**RAD23D Ubiquitin receptor RAD23d in Arabidopsis thaliana**

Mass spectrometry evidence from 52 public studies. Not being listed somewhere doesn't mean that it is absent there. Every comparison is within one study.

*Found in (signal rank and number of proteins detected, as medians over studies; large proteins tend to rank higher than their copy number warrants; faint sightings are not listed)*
• mature pollen — rank 350 of 3700 (1 study)
• dry seed — rank 420 of 2800 (1 study)
• seed — rank 630 of 4600 (2 studies, 390 to 870)
• cultured cells — rank 660 of 3500 (3 studies, 520 to 1000)
• cell suspension culture — rank 800 of 4800 (1 study)
• leaf epidermis (Arabidopsis thaliana with Fusarium graminearum) — rank 980 of 3600 (1 study)
• root — rank 1200 of 4700 (6 studies, 350 to 2100)
• leaf epidermis — rank 1100 of 3700 (1 study)
• seedling — rank 1200 of 3800 (17 studies, middle half 740 to 1600)
• whole plant — rank 1400 of 4600 (5 studies, 430 to 2200)
• leaf — rank 1200 of 2900 (10 studies, middle half 890 to 1300)
• shoot — rank 1600 of 4100 (4 studies, 1200 to 1900)
• rosette — rank 1300 of 2500 (3 studies, 600 to 2800)

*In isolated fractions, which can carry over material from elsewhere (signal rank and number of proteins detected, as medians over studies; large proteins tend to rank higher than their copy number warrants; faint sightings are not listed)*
• seed, monosomes — rank 640 of 6300 (1 study)
• hypocotyl, cytosol — rank 440 of 2900 (1 study)
• cell suspension culture, soluble fraction — rank 660 of 6000 (1 study)
• seed, polysomes — rank 1700 of 6400 (1 study)

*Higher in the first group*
• Arabidopsis thaliana suspension cell cultures | phosphate vs phosphite | 1.6x (n=4)
• seeds of Arabidopsis thaliana accession Cvi-0 | imbibed (48 h) vs after-ripened seeds, monosomal fraction | 2.8x (n=3)
• seeds of Arabidopsis thaliana accession Cvi-0 vs seeds of Arabidopsis thaliana accession Col-0 | Cvi-0 vs Col-0, imbibed seeds, monosomal fraction | 3.4x (n=3)
• seeds of Arabidopsis thaliana accession Cvi-0 vs seeds of Arabidopsis thaliana accession Col-0 | Cvi-0 vs Col-0, imbibed seeds, polysomal fraction | 2.6x (n=3)
• rof1 rof2 double mutant Arabidopsis thaliana seedlings | heat acclimation (37 °C, 4.5 h) vs control 22 °C, rof1 rof2 double mutant | quantified only in double heat (n=3)
• Arabidopsis thaliana plants | nitrogen starvation vs control with nitrogen, in atg5 knockout | 1.6x (n=4)
• Arabidopsis thaliana plants | nitrogen starvation vs control with nitrogen, in atg7 knockout | 1.7x (n=4)

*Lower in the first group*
• Arabidopsis thaliana suspension cell cultures | phosphite vs phosphate-starved | 1.6x (n=4)
• whole seedlings of Arabidopsis thaliana Col-0 grown 3 days in the dark | 48 h white light vs 0 h (etiolated) | 1.7x (n=3)
• whole seedlings of Arabidopsis thaliana Col-0 grown 3 days in the dark | 72 h white light vs 0 h (etiolated) | 2.2x (n=3)
• whole seedlings of Arabidopsis thaliana Col-0 grown 3 days in the dark | 96 h white light vs 0 h (etiolated) | 2.2x (n=3)
• rof1 rof2 double mutant Arabidopsis thaliana seedlings vs wild-type Arabidopsis thaliana seedlings | rof1 rof2 double mutant vs wild type, both at 22 °C | quantified only in WT control (n=3)